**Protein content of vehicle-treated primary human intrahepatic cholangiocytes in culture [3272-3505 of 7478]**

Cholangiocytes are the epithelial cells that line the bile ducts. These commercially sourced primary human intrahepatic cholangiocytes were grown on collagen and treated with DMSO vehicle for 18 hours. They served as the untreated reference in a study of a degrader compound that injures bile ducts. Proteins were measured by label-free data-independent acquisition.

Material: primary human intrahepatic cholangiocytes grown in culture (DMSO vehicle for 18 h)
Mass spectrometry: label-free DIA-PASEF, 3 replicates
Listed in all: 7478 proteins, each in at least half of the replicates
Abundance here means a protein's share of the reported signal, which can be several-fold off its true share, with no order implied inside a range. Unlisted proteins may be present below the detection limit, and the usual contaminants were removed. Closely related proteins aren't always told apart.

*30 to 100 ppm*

| gene name | accession | protein name |
| --- | --- | --- |
| ABHD16A | O95870 | Phosphatidylserine lipase ABHD16A |
| ABI1 | Q8IZP0 | Abl interactor 1 |
| ABI2 | Q9NYB9 | Abl interactor 2 |
| ACOT13 | Q9NPJ3 | Acyl-coenzyme A thioesterase 13 |
| ADAM17 | P78536 | Disintegrin and metalloproteinase domain-containing protein 17 |
| ADCY9 | O60503 | Adenylate cyclase type 9 |
| ADO | Q96SZ5 | 2-aminoethanethiol dioxygenase |
| AHR | P35869 | Aryl hydrocarbon receptor |
| AMFR | Q9UKV5 | E3 ubiquitin-protein ligase AMFR |
| ANAPC4 | Q9UJX5 | Anaphase-promoting complex subunit 4 |
| ANKLE2 | Q86XL3 | Ankyrin repeat and LEM domain-containing protein 2 |
| ANO10 | Q9NW15 | Anoctamin-10 |
| AP3M2 | P53677 | AP-3 complex subunit mu-2 |
| APOBEC3C | Q9NRW3 | DNA dC->dU-editing enzyme APOBEC-3C |
| APP | P05067 | Amyloid-beta precursor protein |
| ARHGEF17 | Q96PE2 | Rho guanine nucleotide exchange factor 17 |
| ARL2BP | Q9Y2Y0 | ADP-ribosylation factor-like protein 2-binding protein |
| ARL8A | Q96BM9 | ADP-ribosylation factor-like protein 8A |
| ASB6 | Q9NWX5 | Ankyrin repeat and SOCS box protein 6 |
| ATM | Q13315 | Serine-protein kinase ATM |
| C15orf40 | Q8WUR7 | UPF0235 protein C15orf40 |
| CASP8 | Q14790 | Caspase-8 |
| CAV2 | P51636 | Caveolin-2 |
| CCDC134 | Q9H6E4 | Coiled-coil domain-containing protein 134 |
| CCN1 | O00622 | CCN family member 1 |
| CCZ1B/CCZ1 | P86790 | Vacuolar fusion protein CCZ1 homolog B |
| CDC42BPA | Q5VT25 | Serine/threonine-protein kinase MRCK alpha |
| CDK4 | P11802 | Cyclin-dependent kinase 4 |
| CDKN2AIPNL | Q96HQ2 | CDKN2AIP N-terminal-like protein |
| CHMP2B | Q9UQN3 | Charged multivesicular body protein 2b |
| CHMP3 | Q9Y3E7 | Charged multivesicular body protein 3 |
| CHMP6 | Q96FZ7 | Charged multivesicular body protein 6 |
| CLIP2 | Q9UDT6 | CAP-Gly domain-containing linker protein 2 |
| CNOT7 | Q9UIV1 | CCR4-NOT transcription complex subunit 7 |
| CNOT9 | Q92600 | CCR4-NOT transcription complex subunit 9 |
| COL5A1 | P20908 | Collagen alpha-1(V) chain |
| COL6A2 | P12110 | Collagen alpha-2(VI) chain |
| CPS1 | P31327 | Carbamoyl-phosphate synthase [ammonia], mitochondrial |
| CTR9 | Q6PD62 | RNA polymerase-associated protein CTR9 homolog |
| CTTNBP2NL | Q9P2B4 | CTTNBP2 N-terminal-like protein |
| CUL5 | Q93034 | Cullin-5 |
| CUX1 | P39880 | Homeobox protein cut-like 1 |
| CWC15 | Q9P013 | Spliceosome-associated protein CWC15 homolog |
| CWC27 | Q6UX04 | Spliceosome-associated protein CWC27 homolog |
| CYP20A1 | Q6UW02 | Cytochrome P450 20A1 |
| DCTN5 | Q9BTE1 | Dynactin subunit 5 |
| DCXR | Q7Z4W1 | L-xylulose reductase |
| DDI2 | Q5TDH0 | Protein DDI1 homolog 2 |
| DDX52 | Q9Y2R4 | Probable ATP-dependent RNA helicase DDX52 |
| DHX16 | O60231 | Pre-mRNA-splicing factor ATP-dependent RNA helicase DHX16 |
| DHX57 | Q6P158 | Putative ATP-dependent RNA helicase DHX57 |
| EIPR1 | Q53HC9 | EARP and GARP complex-interacting protein 1 |
| ENDOG | Q14249 | Endonuclease G, mitochondrial |
| EPN1 | Q9Y6I3 | Epsin-1 |
| ERBIN | Q96RT1 | Erbin |
| EXOSC2 | Q13868 | Exosome complex component RRP4 |
| FAM20B | O75063 | Glycosaminoglycan xylosylkinase |
| FAM91A1 | Q658Y4 | Protein FAM91A1 |
| FARP1 | Q9Y4F1 | FERM, ARHGEF and pleckstrin domain-containing protein 1 |
| FBXL18 | Q96ME1 | F-box/LRR-repeat protein 18 |
| FCGRT | P55899 | IgG receptor FcRn large subunit p51 |
| FECH | P22830 | Ferrochelatase, mitochondrial |
| FEZ2 | Q9UHY8 | Fasciculation and elongation protein zeta-2 |
| FGD4 | Q96M96 | FYVE, RhoGEF and PH domain-containing protein 4 |
| FKBP15 | Q5T1M5 | FK506-binding protein 15 |
| GABARAPL1 | Q9H0R8 | Gamma-aminobutyric acid receptor-associated protein-like 1 |
| GABARAPL2 | P60520 | Gamma-aminobutyric acid receptor-associated protein-like 2 |
| GALC | P54803 | Galactocerebrosidase |
| GET4 | Q7L5D6 | Golgi to ER traffic protein 4 homolog |
| GLYR1 | Q49A26 | Cytokine-like nuclear factor N-PAC |
| GMFG | O60234 | Glia maturation factor gamma |
| GNL2 | Q13823 | Nucleolar GTP-binding protein 2 |
| GSTZ1 | O43708 | Maleylacetoacetate isomerase |
| HGSNAT | Q68CP4 | Heparan-alpha-glucosaminide N-acetyltransferase |
| HINT2 | Q9BX68 | Adenosine 5'-monophosphoramidase HINT2 |
| HIP1 | O00291 | Huntingtin-interacting protein 1 |
| HIP1R | O75146 | Huntingtin-interacting protein 1-related protein |
| HTATIP2 | Q9BUP3 | Protein HTATIP2 |
| HTRA2 | O43464 | Serine protease HTRA2, mitochondrial |
| IDH3G | P51553 | Isocitrate dehydrogenase [NAD] subunit gamma, mitochondrial |
| IFIT3 | O14879 | Interferon-induced protein with tetratricopeptide repeats 3 |
| IGFBP4 | P22692 | Insulin-like growth factor-binding protein 4 |
| KIF11 | P52732 | Kinesin-like protein KIF11 |
| LGMN | Q99538 | Legumain |
| LIN7A | O14910 | Protein lin-7 homolog A |
| LRP10 | Q7Z4F1 | Low-density lipoprotein receptor-related protein 10 |
| LSG1 | Q9H089 | Large subunit GTPase 1 homolog |
| LSM14A | Q8ND56 | Protein LSM14 homolog A |
| LZIC | Q8WZA0 | Protein LZIC |
| MAD1L1 | Q9Y6D9 | Mitotic spindle assembly checkpoint protein MAD1 |
| MAP7D3 | Q8IWC1 | MAP7 domain-containing protein 3 |
| MARCHF5 | Q9NX47 | E3 ubiquitin-protein ligase MARCHF5 |
| MB21D2 | Q8IYB1 | Nucleotidyltransferase MB21D2 |
| MEPCE | Q7L2J0 | 7SK snRNA methylphosphate capping enzyme |
| MFN1 | Q8IWA4 | Mitofusin-1 |
| MFN2 | O95140 | Mitofusin-2 |
| MGST3 | O14880 | Glutathione S-transferase 3, mitochondrial |
| MIEN1 | Q9BRT3 | Migration and invasion enhancer 1 |
| MLKL | Q8NB16 | Mixed lineage kinase domain-like protein |
| MPHOSPH10 | O00566 | U3 small nucleolar ribonucleoprotein protein MPP10 |
| MRPL40 | Q9NQ50 | Large ribosomal subunit protein mL40 |
| MRPL41 | Q8IXM3 | Large ribosomal subunit protein mL41 |
| MRPL48 | Q96GC5 | Large ribosomal subunit protein mL48 |
| MTCL2 | O94964 | Microtubule cross-linking factor 2 |
| MTSS2 | Q765P7 | Protein MTSS 2 |
| MYO10 | Q9HD67 | Unconventional myosin-X |
| NACC1 | Q96RE7 | Nucleus accumbens-associated protein 1 |
| NCAPD2 | Q15021 | Condensin complex subunit 1 |
| NCOA5 | Q9HCD5 | Nuclear receptor coactivator 5 |
| NEMF | O60524 | Ribosome quality control complex subunit NEMF |
| NIP7 | Q9Y221 | 60S ribosome subunit biogenesis protein NIP7 homolog |
| NIT1 | Q86X76 | Deaminated glutathione amidase |
| NMD3 | Q96D46 | 60S ribosomal export protein NMD3 |
| NOC4L | Q9BVI4 | Nucleolar complex protein 4 homolog |
| NOL11 | Q9H8H0 | Nucleolar protein 11 |
| NOP16 | Q9Y3C1 | Nucleolar protein 16 |
| NR2F2 | P24468 | COUP transcription factor 2 |
| NUP153 | P49790 | Nuclear pore complex protein Nup153 |
| NUP37 | Q8NFH4 | Nucleoporin Nup37 |
| NXT1 | Q9UKK6 | NTF2-related export protein 1 |
| ODR4 | Q5SWX8 | Protein odr-4 homolog |
| OTULINL | Q9NUU6 | Inactive ubiquitin thioesterase OTULINL |
| PACSIN3 | Q9UKS6 | Protein kinase C and casein kinase substrate in neurons protein 3 |
| PEAK1 | Q9H792 | Inactive tyrosine-protein kinase PEAK1 |
| PELP1 | Q8IZL8 | Proline-, glutamic acid- and leucine-rich protein 1 |
| PHAX | Q9H814 | Phosphorylated adapter RNA export protein |
| PHLDA2 | Q53GA4 | Pleckstrin homology-like domain family A member 2 |
| PHPT1 | Q9NRX4 | 14 kDa phosphohistidine phosphatase |
| PIH1D1 | Q9NWS0 | PIH1 domain-containing protein 1 |
| PLEKHA5 | Q9HAU0 | Pleckstrin homology domain-containing family A member 5 |
| PLPP3 | O14495 | Phospholipid phosphatase 3 |
| PLSCR1 | O15162 | Phospholipid scramblase 1 |
| POLR1B | Q9H9Y6 | DNA-directed RNA polymerase I subunit RPA2 |
| PPP2R5A | Q15172 | Serine/threonine-protein phosphatase 2A 56 kDa regulatory subunit alpha isoform |
| PTK7 | Q13308 | Inactive tyrosine-protein kinase 7 |
| PTPRE | P23469 | Receptor-type tyrosine-protein phosphatase epsilon |
| PURA | Q00577 | Transcriptional activator protein Pur-alpha |
| PYCR3 | Q53H96 | Pyrroline-5-carboxylate reductase 3 |
| QSOX2 | Q6ZRP7 | Sulfhydryl oxidase 2 |
| RAB3D | O95716 | Ras-related protein Rab-3D |
| RAB4B | P61018 | Ras-related protein Rab-4B |
| RABGEF1 | Q9UJ41 | Rab5 GDP/GTP exchange factor |
| RALBP1 | Q15311 | RalA-binding protein 1 |
| RELCH | Q9P260 | RAB11-binding protein RELCH |
| RMC1 | Q96DM3 | Regulator of MON1-CCZ1 complex |
| RSF1 | Q96T23 | Remodeling and spacing factor 1 |
| SAMD9 | Q5K651 | Sterile alpha motif domain-containing protein 9 |
| SAP18 | O00422 | Histone deacetylase complex subunit SAP18 |
| SCAMP2 | O15127 | Secretory carrier-associated membrane protein 2 |
| SCO1 | O75880 | Protein SCO1 homolog, mitochondrial |
| SEC22A | Q96IW7 | Vesicle-trafficking protein SEC22a |
| SH3GLB2 | Q9NR46 | Endophilin-B2 |
| SLC12A2 | P55011 | Solute carrier family 12 member 2 |
| SLC25A15 | Q9Y619 | Mitochondrial ornithine transporter 1 |
| SLC39A10 | Q9ULF5 | Zinc transporter ZIP10 |
| SLC7A1 | P30825 | High affinity cationic amino acid transporter 1 |
| SMARCA4 | P51532 | SWI/SNF-related matrix-associated actin-dependent regulator of chromatin subfamily A member 4 |
| SMARCD2 | Q92925 | SWI/SNF-related matrix-associated actin-dependent regulator of chromatin subfamily D member 2 |
| SMG8 | Q8ND04 | Nonsense-mediated mRNA decay factor SMG8 |
| SMNDC1 | O75940 | Survival of motor neuron-related-splicing factor 30 |
| SNX5 | Q9Y5X3 | Sorting nexin-5 |
| SOWAHC | Q53LP3 | Ankyrin repeat domain-containing protein SOWAHC |
| SPR | P35270 | Sepiapterin reductase |
| STXBP6 | Q8NFX7 | Syntaxin-binding protein 6 |
| SUMF1 | Q8NBK3 | Formylglycine-generating enzyme |
| SURF1 | Q15526 | Surfeit locus protein 1 |
| SYNGR1 | O43759 | Synaptogyrin-1 |
| TAB1 | Q15750 | TGF-beta-activated kinase 1 and MAP3K7-binding protein 1 |
| TANGO6 | Q9C0B7 | Transport and Golgi organization protein 6 homolog |
| TAOK1 | Q7L7X3 | Serine/threonine-protein kinase TAO1 |
| TAOK3 | Q9H2K8 | Serine/threonine-protein kinase TAO3 |
| TBC1D4 | O60343 | TBC1 domain family member 4 |
| TCIRG1 | Q13488 | V-type proton ATPase 116 kDa subunit a 3 |
| TFCP2 | Q12800 | Alpha-globin transcription factor CP2 |
| THG1L | Q9NWX6 | Probable tRNA(His) guanylyltransferase |
| TIMM8B | Q9Y5J9 | Mitochondrial import inner membrane translocase subunit Tim8 B |
| TMBIM1 | Q969X1 | Protein lifeguard 3 |
| TMED1 | Q13445 | Transmembrane emp24 domain-containing protein 1 |
| TMEM87A | Q8NBN3 | Transmembrane protein 87A |
| TMF1 | P82094 | TATA element modulatory factor |
| TOMM6 | Q96B49 | Mitochondrial import receptor subunit TOM6 homolog |
| TRIM3 | O75382 | Tripartite motif-containing protein 3 |
| TSC22D2 | O75157 | TSC22 domain family protein 2 |
| TTC4 | O95801 | Tetratricopeptide repeat protein 4 |
| UBASH3B | Q8TF42 | Ubiquitin-associated and SH3 domain-containing protein B |
| URI1 | O94763 | Unconventional prefoldin RPB5 interactor 1 |
| VCPIP1 | Q96JH7 | Deubiquitinating protein VCPIP1 |
| VPS33A | Q96AX1 | Vacuolar protein sorting-associated protein 33A |
| VPS45 | Q9NRW7 | Vacuolar protein sorting-associated protein 45 |
| WDHD1 | O75717 | WD repeat and HMG-box DNA-binding protein 1 |
| ZC3H7B | Q9UGR2 | Zinc finger CCCH domain-containing protein 7B |
| ZCCHC8 | Q6NZY4 | Zinc finger CCHC domain-containing protein 8 |
| ZNF598 | Q86UK7 | E3 ubiquitin-protein ligase ZNF598 |
| ZZEF1 | O43149 | Zinc finger ZZ-type and EF-hand domain-containing protein 1 |

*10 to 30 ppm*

| gene | protein id | protein name |
| --- | --- | --- |
| AHCTF1 | Q8WYP5 | Protein ELYS |
| ANKZF1 | Q9H8Y5 | tRNA endonuclease ANKZF1 |
| ATP13A3 | Q9H7F0 | Polyamine-transporting ATPase 13A3 |
| BCL10 | O95999 | B-cell lymphoma/leukemia 10 |
| BST1 | Q10588 | ADP-ribosyl cyclase/cyclic ADP-ribose hydrolase 2 |
| CAMK2G | Q13555 | Calcium/calmodulin-dependent protein kinase type II subunit gamma |
| CARMIL1 | Q5VZK9 | F-actin-uncapping protein LRRC16A |
| CDK11B | P21127 | Cyclin-dependent kinase 11B |
| CORO7 | P57737 | Coronin-7 |
| COX7C | P15954 | Cytochrome c oxidase subunit 7C, mitochondrial |
| CPSF3 | Q9UKF6 | Cleavage and polyadenylation specificity factor subunit 3 |
| CREBBP | Q92793 | CREB-binding protein |
| DNTTIP2 | Q5QJE6 | Deoxynucleotidyltransferase terminal-interacting protein 2 |
| EXOG | Q9Y2C4 | Nuclease EXOG, mitochondrial |
| F3 | P13726 | Tissue factor |
| FYTTD1 | Q96QD9 | UAP56-interacting factor |
| INTS1 | Q8N201 | Integrator complex subunit 1 |
| ITCH | Q96J02 | E3 ubiquitin-protein ligase Itchy homolog |
| MAD2L1 | Q13257 | Mitotic spindle assembly checkpoint protein MAD2A |
| NAA30 | Q147X3 | N-alpha-acetyltransferase 30 |
| NAGA | P17050 | Alpha-N-acetylgalactosaminidase |
| OSBPL11 | Q9BXB4 | Oxysterol-binding protein-related protein 11 |
| PARP14 | Q460N5 | Protein mono-ADP-ribosyltransferase PARP14 |
| PGM2L1 | Q6PCE3 | Glucose 1,6-bisphosphate synthase |
| PLCD1 | P51178 | 1-phosphatidylinositol 4,5-bisphosphate phosphodiesterase delta-1 |
| PPP6R1 | Q9UPN7 | Serine/threonine-protein phosphatase 6 regulatory subunit 1 |
| RAP2A | P10114 | Ras-related protein Rap-2a |
| RPL22L1 | Q6P5R6 | Ribosomal protein eL22-like |
| RRM2B | Q7LG56 | Ribonucleoside-diphosphate reductase subunit M2 B |
| SAP30BP | Q9UHR5 | SAP30-binding protein |
| SH3PXD2B | A1X283 | SH3 and PX domain-containing protein 2B |
| SLC4A1AP | Q9BWU0 | Kanadaptin |
| STX18 | Q9P2W9 | Syntaxin-18 |
| TATDN1 | Q6P1N9 | Deoxyribonuclease TATDN1 |
| TNIP1 | Q15025 | TNFAIP3-interacting protein 1 |
| UBE2G1 | P62253 | Ubiquitin-conjugating enzyme E2 G1 |
| UIMC1 | Q96RL1 | BRCA1-A complex subunit RAP80 |
| UTP20 | O75691 | Small subunit processome component 20 homolog |
| XPO5 | Q9HAV4 | Exportin-5 |
| ZBTB38 | Q8NAP3 | Zinc finger and BTB domain-containing protein 38 |